## Estrogen receptor alpha chromatin interactome in vehicle-treated human MCF-7 cells (RIME)

Estrogen receptor alpha (ERα, encoded by ESR1) is the main transcriptional driver of luminal breast cancer such as the MCF-7 line. Here, ERα was immunoprecipitated from formaldehyde-crosslinked MCF-7 cells treated with DMSO vehicle, using RIME to capture proteins sharing its chromatin sites. The pull-downs are compared against a non-specific IgG control processed in parallel.

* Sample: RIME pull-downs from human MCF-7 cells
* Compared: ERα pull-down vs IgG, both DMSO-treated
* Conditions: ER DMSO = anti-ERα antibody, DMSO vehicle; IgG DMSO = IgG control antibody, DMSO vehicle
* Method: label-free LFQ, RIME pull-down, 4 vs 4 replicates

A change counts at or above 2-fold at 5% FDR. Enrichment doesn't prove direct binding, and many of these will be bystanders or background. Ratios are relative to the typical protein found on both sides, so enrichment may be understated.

Of 808 proteins tested, 186 were enriched.

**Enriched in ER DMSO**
symbol	description	fold
UBR4	E3 ubiquitin-protein ligase UBR4	830×
DDX42	ATP-dependent RNA helicase DDX42	130×
ESR1	Estrogen receptor	27×
MYEF2	Myelin expression factor 2	15×
NKRF	NF-kappa-B-repressing factor	12×
HNRNPUL2	Heterogeneous nuclear ribonucleoprotein U-like protein 2	11×
GET4	Golgi to ER traffic protein 4 homolog	11×
NUDT16L1	Tudor-interacting repair regulator protein	11×
RBM12	RNA-binding protein 12	10×
CCAR2	Cell cycle and apoptosis regulator protein 2	9.7×
FTSJ3	pre-rRNA 2'-O-ribose RNA methyltransferase FTSJ3	8.6×
ZFR	Zinc finger RNA-binding protein	7.9×
HNRNPUL1	Heterogeneous nuclear ribonucleoprotein U-like protein 1	7.7×
CHD4	Chromodomain-helicase-DNA-binding protein 4	7.6×
SRRT	Serrate RNA effector molecule homolog	6.2×
CHERP	Calcium homeostasis endoplasmic reticulum protein	5.5×
GTPBP4	GTP-binding protein 4	5.4×
SF3B2	Splicing factor 3B subunit 2	5.4×
HDAC1	Histone deacetylase 1	5.3×
SUMO2	Small ubiquitin-related modifier 2	5.1×
PAK2	Serine/threonine-protein kinase PAK 2	5×
SF1	Splicing factor 1	4.8×
NUMA1	Nuclear mitotic apparatus protein 1	4.8×
MACF1	Microtubule-actin cross-linking factor 1, isoforms 1/2/3/4/5	4.7×
YLPM1	YLP motif-containing protein 1	4.4×
GATA3	Trans-acting T-cell-specific transcription factor GATA-3	4.2×
GTF2I	General transcription factor II-I	4.2×
TAF15	TATA-binding protein-associated factor 2N	4.2×
HNRNPK	Heterogeneous nuclear ribonucleoprotein K	4×
NXF1	Nuclear RNA export factor 1	3.8×
RBM15	RNA-binding protein 15	3.7×
RALY	RNA-binding protein Raly	3.7×
U2AF2	Splicing factor U2AF 65 kDa subunit	3.4×
FAM120A	Constitutive coactivator of PPAR-gamma-like protein 1	3.3×
FEN1	Flap endonuclease 1	3.3×
KHDRBS1	KH domain-containing, RNA-binding, signal transduction-associated protein 1	3.2×
HNRNPH2	Heterogeneous nuclear ribonucleoprotein H2	3.2×
HNRNPH1	Heterogeneous nuclear ribonucleoprotein H	3.2×
HNRNPR	Heterogeneous nuclear ribonucleoprotein R	3.2×
XRN2	5'-3' exoribonuclease 2	3.1×
MBNL1	Muscleblind-like protein 1	3.1×
TCERG1	Transcription elongation regulator 1	3.1×
HNRNPD	Heterogeneous nuclear ribonucleoprotein D0	3.1×
HNRNPF	Heterogeneous nuclear ribonucleoprotein F	3×
KHSRP	Far upstream element-binding protein 2	3×
HNRNPDL	Heterogeneous nuclear ribonucleoprotein D-like	3×
DDX5	Probable ATP-dependent RNA helicase DDX5	3×
HNRNPH3	Heterogeneous nuclear ribonucleoprotein H3	3×
NR2F2/NR2F1	COUP transcription factor 2	3×
FAM50A	Protein FAM50A	3×
ZNF638	Zinc finger protein 638	2.9×
SF3B1	Splicing factor 3B subunit 1	2.9×
MRPL48	Large ribosomal subunit protein mL48	2.9×
HNRNPA3	Heterogeneous nuclear ribonucleoprotein A3	2.9×
HNRNPAB	Heterogeneous nuclear ribonucleoprotein A/B	2.9×
CPSF7	Cleavage and polyadenylation specificity factor subunit 7	2.9×
HNRNPU	Heterogeneous nuclear ribonucleoprotein U	2.9×
HNRNPC/HNRNPCL1/HNRNPCL2/…	Heterogeneous nuclear ribonucleoproteins C1/C2	2.9×
RBM3	RNA-binding protein 3	2.8×
RBM4	RNA-binding protein 4	2.8×
DDX21	Nucleolar RNA helicase 2	2.8×
TARDBP	TAR DNA-binding protein 43	2.8×
DDX17	Probable ATP-dependent RNA helicase DDX17	2.8×
RBM14	RNA-binding protein 14	2.8×
U2AF1	Splicing factor U2AF 35 kDa subunit	2.7×
MKI67	Proliferation marker protein Ki-67	2.7×
ILF3	Interleukin enhancer-binding factor 3	2.7×
HNRNPA2B1	Heterogeneous nuclear ribonucleoproteins A2/B1	2.7×
GMPS	GMP synthase [glutamine-hydrolyzing]	2.7×
RBM25	RNA-binding protein 25	2.7×
RPA1	Replication protein A 70 kDa DNA-binding subunit	2.6×
ELAVL1	ELAV-like protein 1	2.6×
CLTC	Clathrin heavy chain 1	2.6×
PTBP1	Polypyrimidine tract-binding protein 1	2.6×
TIAL1	Nucleolysin TIAR	2.6×
HNRNPA0	Heterogeneous nuclear ribonucleoprotein A0	2.5×
DDX27	Probable ATP-dependent RNA helicase DDX27	2.5×
HNRNPM	Heterogeneous nuclear ribonucleoprotein M	2.4×
RCC2	Protein RCC2	2.4×
HMGB2	High mobility group protein B2	2.4×
MATR3	Matrin-3	2.4×
HNRNPL	Heterogeneous nuclear ribonucleoprotein L	2.4×
NCL	Nucleolin	2.4×
SAFB	Scaffold attachment factor B1	2.4×
MCM3	DNA replication licensing factor MCM3	2.4×
FUBP1	Far upstream element-binding protein 1	2.3×
DDX1	ATP-dependent RNA helicase DDX1	2.3×
SFPQ	Splicing factor, proline- and glutamine-rich	2.3×
NONO	Non-POU domain-containing octamer-binding protein	2.3×
SUB1	Activated RNA polymerase II transcriptional coactivator p15	2.3×
CIRBP	Cold-inducible RNA-binding protein	2.3×
FUS	RNA-binding protein FUS	2.3×
APEX1	DNA repair nuclease/redox regulator APEX1	2.3×
RSL1D1	Ribosomal L1 domain-containing protein 1	2.2×
TMPO	Lamina-associated polypeptide 2, isoform alpha	2.2×
HNRNPA1/HNRNPA1L2	Heterogeneous nuclear ribonucleoprotein A1	2.2×
MRPL13	Large ribosomal subunit protein uL13m	2.2×
RBMX	RNA-binding motif protein, X chromosome	2.2×
H1-2	Histone H1.2	2.2×
CPSF6	Cleavage and polyadenylation specificity factor subunit 6	2.2×
HMGB1	High mobility group protein B1	2.2×
HMGB3	High mobility group protein B3	2.1×
EBNA1BP2	Probable rRNA-processing protein EBP2	2.1×
H1-4	Histone H1.4	2.1×
DDX46	Probable ATP-dependent RNA helicase DDX46	2.1×
CAPRIN1	Caprin-1	2.1×
SNRNP70	U1 small nuclear ribonucleoprotein 70 kDa	2.1×
PSPC1	Paraspeckle component 1	2.1×
EWSR1	RNA-binding protein EWS	2.1×
SUMO1/SUMO1P1	Small ubiquitin-related modifier 1	2×
SSRP1	FACT complex subunit SSRP1	2×

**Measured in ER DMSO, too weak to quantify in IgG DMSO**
gene name	description	replicates detected
GET3	ATPase GET3	4/4
ITGB4	Integrin beta-4	4/4
SQSTM1	Sequestosome-1	4/4
NCOA3	Nuclear receptor coactivator 3	4/4
MRPL28	Large ribosomal subunit protein bL28m	4/4
GTPBP2	GTP-binding protein 2	4/4
PSME3	Proteasome activator complex subunit 3	4/4
SNRPF	Small nuclear ribonucleoprotein F	4/4
GREB1	Protein GREB1	4/4
MRPL45	Large ribosomal subunit protein mL45	4/4
ARID3A	AT-rich interactive domain-containing protein 3A	4/4
PHF12	PHD finger protein 12	4/4
CCAR1	Cell division cycle and apoptosis regulator protein 1	4/4
MYO1C	Unconventional myosin-Ic	4/4
AKAP8	A-kinase anchor protein 8	4/4
ZNF326	DBIRD complex subunit ZNF326	4/4
MRPL24	Large ribosomal subunit protein uL24m	4/4
MRPL4	Large ribosomal subunit protein uL4m	4/4
MRPL15	Large ribosomal subunit protein uL15m	4/4
BAG6	Large proline-rich protein BAG6	4/4
MRPL47	Large ribosomal subunit protein uL29m	4/4
KIF2C	Kinesin-like protein KIF2C	4/4
CHLSN	Protein cholesin	4/4
AGFG1	Arf-GAP domain and FG repeat-containing protein 1	4/4
PRDX4	Peroxiredoxin-4	4/4
DNAJA1	DnaJ homolog subfamily A member 1	4/4
DNMT1	DNA (cytosine-5)-methyltransferase 1	4/4
KCMF1	E3 ubiquitin-protein ligase KCMF1	4/4
MRPL3	Large ribosomal subunit protein uL3m	4/4
AKAP8L	A-kinase anchor protein 8-like	4/4
QKI	KH domain-containing RNA-binding protein QKI	4/4
PDS5B	Sister chromatid cohesion protein PDS5 homolog B	4/4
MRPL37	Large ribosomal subunit protein mL37	4/4
MRPL2	Large ribosomal subunit protein uL2m	4/4
GATAD1	GATA zinc finger domain-containing protein 1	4/4
MIS18BP1	Mis18-binding protein 1	4/4
ZNF207	BUB3-interacting and GLEBS motif-containing protein ZNF207	4/4
SNRNP40	U5 small nuclear ribonucleoprotein 40 kDa protein	4/4
BTF3	Transcription factor BTF3	4/4
MRPL27	Large ribosomal subunit protein bL27m	4/4
MIS18A	Protein Mis18-alpha	4/4
UBL4A	Ubiquitin-like protein 4A	4/4
RBM10	RNA-binding protein 10	4/4
MRPL23	Large ribosomal subunit protein uL23m	4/4
MRPL41	Large ribosomal subunit protein mL41	4/4
SMARCD2	SWI/SNF-related matrix-associated actin-dependent regulator of chromatin subfamily D member 2	4/4
LSM4	U6 snRNA-associated Sm-like protein LSm4	4/4
MRPL57	Large ribosomal subunit protein mL63	4/4
RPL7L1	Ribosomal protein uL30-like	4/4
EMG1	Ribosomal RNA small subunit methyltransferase NEP1	4/4
GRHL2	Grainyhead-like protein 2 homolog	4/4
RXRA	Retinoic acid receptor RXR-alpha	4/4
NOP2	28S rRNA (cytosine(4447)-C(5))-methyltransferase	4/4
MTPN	Myotrophin	4/4
MRPL49	Large ribosomal subunit protein mL49	4/4
LLPH	Protein LLP homolog	4/4
NOSIP	Nitric oxide synthase-interacting protein	4/4
WDHD1	WD repeat and HMG-box DNA-binding protein 1	4/4
MRPL43	Large ribosomal subunit protein mL43	4/4
LDB1	LIM domain-binding protein 1	4/4
FYCO1	FYVE and coiled-coil domain-containing protein 1	4/4
ZC3H4	Zinc finger CCCH domain-containing protein 4	4/4
MRPL40	Large ribosomal subunit protein mL40	4/4
HNRNPLL	Heterogeneous nuclear ribonucleoprotein L-like	4/4
SRSF5	Serine/arginine-rich splicing factor 5	4/4
ASS1	Argininosuccinate synthase	4/4
MORF4L1	Mortality factor 4-like protein 1	4/4
CLPX	ATP-dependent clpX-like chaperone, mitochondrial	4/4
STRN4	Striatin-4	4/4
RPRD1A	Regulation of nuclear pre-mRNA domain-containing protein 1A	4/4
LYPLA2	Acyl-protein thioesterase 2	4/4
RIPK2	Receptor-interacting serine/threonine-protein kinase 2	4/4
C11orf98	Uncharacterized protein C11orf98	4/4
DDX54	ATP-dependent RNA helicase DDX54	4/4
UBR7	Putative E3 ubiquitin-protein ligase UBR7	4/4

ERα is accompanied by well-known partners of its chromatin complex, including the pioneer-associated factor GATA3, the coactivator NCOA3 (SRC-3), the estrogen-induced cofactor GREB1 and GRHL2. HDAC1 and CHD4 point to NuRD-type corepressor activity. UBR4, the most enriched protein, is not a recognised ERα cofactor and may partly reflect antibody cross-reactivity.